**Ptar1 – Protein prenyltransferase alpha subunit repeat containing 1 in Mus musculus [A0A494B9V8]**

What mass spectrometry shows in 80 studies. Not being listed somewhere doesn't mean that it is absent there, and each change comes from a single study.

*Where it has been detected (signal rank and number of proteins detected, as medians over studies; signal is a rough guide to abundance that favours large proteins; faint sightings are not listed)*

* Hepa 1-6 cells | no. 1100 of 4500 (1 study)
* astrocytes | no. 1800 of 6200 (1 study)
* kidney tubules | no. 2300 of 6600 (1 study)
* B cells | no. 2600 of 7500 (1 study)
* quadriceps muscle | no. 2100 of 4000 (1 study)
* pancreatic cancer cells | no. 2900 of 7100 (1 study)
* cortex | no. 2900 of 6700 (1 study)
* B16 cells | no. 2600 of 5600 (1 study)
* posterior presomitic mesoderm | no. 3000 of 7400 (1 study)
* anterior presomitic mesoderm | no. 3100 of 7500 (1 study)
* spinal cord stem cell cultures | no. 3300 of 7700 (1 study)
* somites | no. 3200 of 7500 (1 study)
* NIH-3T3 cells | no. 3100 of 6800 (1 study)
* cerebellum | no. 3000 of 6600 (3 studies, 2800 to 3900)
* spinal cord neural stem cells | no. 2800 of 5400 (1 study)
* glomeruli | no. 3800 of 9700 (1 study)
* MH22a cells | no. 3200 of 6300 (1 study)
* AML12 cells | no. 2500 of 3700 (1 study)
* cultured microglia | no. 3500 of 7000 (1 study)
* primary myoblasts | no. 3300 of 6000 (1 study)
* C2C12 cells | no. 3400 of 6100 (2 studies, 3200 to 3500)
* ML-1 cells | no. 3700 of 7000 (1 study)
* podocytes | no. 3800 of 7400 (1 study)
* colon | no. 3100 of 4800 (1 study)
* lung | no. 4200 of 8400 (3 studies, 2100 to 4400)
* head | no. 3500 of 5800 (1 study)
* mini-oocytes | no. 3600 of 6000 (1 study)
* hippocampal neurons | no. 4000 of 7300 (2 studies, 2600 to 5300)
* CD8+ T cells | no. 4100 of 7700 (4 studies, 1700 to 4400)
* hippocampus | no. 3900 of 6800 (7 studies, 2600 to 4800)
* adipose tissue | no. 3800 of 6500 (1 study)
* cytotoxic T cells | no. 4000 of 6600 (1 study)
* brown adipose tissue | no. 3600 of 5300 (1 study)
* fibroblasts | no. 4400 of 7900 (1 study)
* lung fibroblasts | no. 4200 of 7100 (1 study)
* thalamus | no. 4800 of 8800 (1 study)
* embryonic fibroblasts | no. 4300 of 6900 (6 studies, 3300 to 4800)
* NSC-34 cells | no. 4100 of 6300 (1 study)
* cerebral cortex | no. 4600 of 7800 (2 studies, 4500 to 4600)
* Th2 cells | no. 4400 of 7100 (1 study)
* hypothalamus | no. 4100 of 6000 (1 study)
* neural progenitor cells | no. 4200 of 6300 (1 study)
* pancreas | no. 4800 of 7900 (1 study)
* activated B cells | no. 4800 of 7800 (2 studies, 4600 to 5000)
* hepatoma cells | no. 5100 of 8600 (1 study)
* pluripotent stem cells | no. 4600 of 7000 (1 study)
* brain | no. 4800 of 7600 (5 studies, 4500 to 5400)
* liver | no. 4900 of 7900 (8 studies, middle half 3300 to 5300)
* BV-2 cells | no. 5100 of 8100 (1 study)
* stomach | no. 5000 of 7700 (2 studies, 4800 to 5300)
* forebrain | no. 5000 of 7600 (1 study)
* brain endothelial cells | no. 4900 of 7200 (1 study)
* kidney | no. 5400 of 8200 (3 studies, 3400 to 5600)
* blood progenitor cells | no. 5500 of 8300 (1 study)
* spleen | no. 5500 of 8100 (2 studies, 5100 to 5800)
* thymus | no. 5500 of 8000 (1 study)

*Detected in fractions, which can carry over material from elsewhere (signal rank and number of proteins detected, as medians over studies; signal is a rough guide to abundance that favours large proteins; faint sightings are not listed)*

* brain endothelial cells, extracellular vesicles | no. 1300 of 4900 (1 study)

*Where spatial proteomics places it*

* cytoplasm | liver

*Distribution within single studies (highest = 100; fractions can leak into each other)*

* cerebellum 100, olfactory bulb 66, striatum 60, hippocampus 58, down to tectum 49

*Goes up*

* activated vs naive — primary B cells from mouse lymph nodes — quantified only in Activated control (n=3)
* LPS and IL-4 (24 h) vs naive — CD19+ B cells sorted from lymph nodes of adult C57BL/6 mice — 2.7× (n=3)
* CD3/CD28 activation for 24 h vs non-stimulated, empty vector — primary CD4+ T cells from mice transduced with an empty vector — 1.5× (n=4)
* CD3/CD28 activation for 48 h vs non-stimulated, empty vector — primary CD4+ T cells from mice transduced with an empty vector — 1.7× (n=4)
* CD3/CD28 stimulation for 48 h vs not stimulated, Foxk1 knockout — CD8+ T cells from wild-type mice — 2.1× (n=4)

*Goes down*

* Myc knockout vs control — splenic follicular B cells from mice, sorted and activated in culture with anti-IgM and IL-4 for 24 h — 1.6× (n=3)
* CYLD-deficient vs wild-type, day 3 of reprogramming — mouse embryonic fibroblasts and early iPSC colonies during reprogramming with Yamanaka factors — 1.6× (n=3)
* 72 h vs 0 h — mouse embryonic stem cell-derived gastruloids — 1.6× (n=3)
* IL-4 and IL-33 vs untreated — cultured primary mouse mast cells — 1.5× (n=4)

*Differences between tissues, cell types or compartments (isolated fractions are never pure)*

* cerebellum vs frontal cortex — Mus musculus — 1.7× higher (n=8)